## Pseudomonas phage phiKZ Q8SCN6, PHIKZ276

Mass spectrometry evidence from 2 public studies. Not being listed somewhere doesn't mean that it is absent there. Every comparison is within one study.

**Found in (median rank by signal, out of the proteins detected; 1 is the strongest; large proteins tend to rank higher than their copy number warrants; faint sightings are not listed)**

• cultured cells (Pseudomonas aeruginosa with Pseudomonas phage phiKZ)  #400 of 3000 (2 studies, 180 to 630)

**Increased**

• Pseudomonas aeruginosa cells grown in culture; phiKZ infection (5 min) vs uninfected, without Juk: 7-fold (n=3)

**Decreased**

• Pseudomonas aeruginosa cells grown in culture; Juk-expressing vs Juk-lacking cells, both infected with phiKZ for 5 min: 4-fold (n=3)